**VIT_18s0001g14400, Peptidyl-prolyl cis-trans isomerase, Vitis vinifera [A5AKD8]**

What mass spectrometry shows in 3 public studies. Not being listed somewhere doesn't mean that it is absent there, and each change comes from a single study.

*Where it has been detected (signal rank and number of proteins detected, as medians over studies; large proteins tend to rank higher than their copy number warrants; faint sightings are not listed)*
  leaf petiole (Vitis vinifera with Grapevine red blotch virus): #14 of 4000 (1 study)
  leaf petiole: #16 of 3900 (1 study)
  berry skin: #12 of 1000 (1 study)
  berry mesocarp: #16 of 1400 (1 study)
  berry skin (Vitis vinifera with Vitis labrusca): #15 of 820 (1 study)
  berry skin (Vitis vinifera with Vitis berlandieri with Vitis riparia): #24 of 1000 (1 study)
  young leaf (Vitis vinifera with Grapevine red blotch virus): #130 of 2400 (1 study)
  young leaf: #140 of 2400 (1 study)
  leaf (Vitis vinifera with Grapevine red blotch virus): #210 of 3000 (1 study)
  leaf: #210 of 2900 (1 study)